**Srgap3, SLIT-ROBO Rho GTPase-activating protein 3, Rattus norvegicus**

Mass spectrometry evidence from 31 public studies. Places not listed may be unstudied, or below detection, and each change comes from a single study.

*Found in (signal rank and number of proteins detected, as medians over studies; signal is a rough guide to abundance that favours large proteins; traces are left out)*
• nucleus accumbens [#680 of 5900 (2 studies, 620 to 740)]
• frontal cortex [#880 of 5800 (2 studies, 570 to 1200)]
• medial amygdala [#930 of 4500 (1 study)]
• hippocampus [#940 of 4200 (10 studies, middle half 710 to 1100)]
• neocortex [#970 of 3300 (1 study)]
• neurointermediate lobe of pituitary [#1500 of 7400 (2 studies, 1100 to 1900)]
• cortical neurons [#1000 of 3300 (2 studies, 890 to 1100)]
• medial prefrontal cortex [#1200 of 4500 (1 study)]
• cerebral cortex [#1200 of 3900 (1 study)]
• brain [#1200 of 3600 (4 studies, 1200 to 2300)]
• cerebellum molecular layer [#1500 of 5100 (1 study)]
• cerebellar white matter [#1600 of 4900 (1 study)]
• spinal cord [#2000 of 6700 (2 studies, 1500 to 2400)]
• trigeminal ganglion [#2300 of 4800 (1 study)]

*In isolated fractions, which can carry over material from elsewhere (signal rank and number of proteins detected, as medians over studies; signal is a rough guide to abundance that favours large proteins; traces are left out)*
• frontal cortex, synaptosomes [#520 of 6700 (1 study)]
• hippocampus, synaptoneurosomes [#710 of 3800 (1 study)]

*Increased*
• MCAO with 14 days reperfusion vs sham — right cerebral cortex of adult rats — 1.8x (n=4)
• 1 day of differentiation vs undifferentiated myoblasts — membrane-enriched fraction of rat L6 myoblast cell line differentiated into myotubes — 1.4x (n=3)
• 3 days of differentiation vs undifferentiated myoblasts — membrane-enriched fraction of rat L6 myoblast cell line differentiated into myotubes — 2.1x (n=3)
• 7-day myotubes vs undifferentiated myoblasts — membrane-enriched fraction of rat L6 myoblast cell line differentiated into myotubes — 3.2x (n=3)

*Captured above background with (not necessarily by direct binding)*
• wild-type 14-3-3 pull-down vs K49E mutant 14-3-3 pull-down, both with vehicle — GST-14-3-3 epsilon pull-downs from cortical neuron lysate of embryonic rats — quantified only in WT vehicle (n=3)

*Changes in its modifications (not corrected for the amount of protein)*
• S410 and/or S413 phosphorylation (F1M5M9): DNP vs untreated — differentiated rat L6 myotubes — 5.8x higher (n=4)
• S410 and/or S413 phosphorylation (F1M5M9): aripiprazole vs untreated — differentiated rat L6 myotubes — 2x higher (n=4)
• S868 phosphorylation (F1M5M9): hyperosmotic stress vs untreated — differentiated rat L6 myotubes — 3x higher (n=3)
• S874 phosphorylation (F1M5M9): hyperosmotic stress vs untreated — differentiated rat L6 myotubes — 3x higher (n=3)
• S954 phosphorylation (F1M5M9): thapsigargin vs untreated — differentiated rat L6 myotubes — quantified only in thapsigargin (n=4)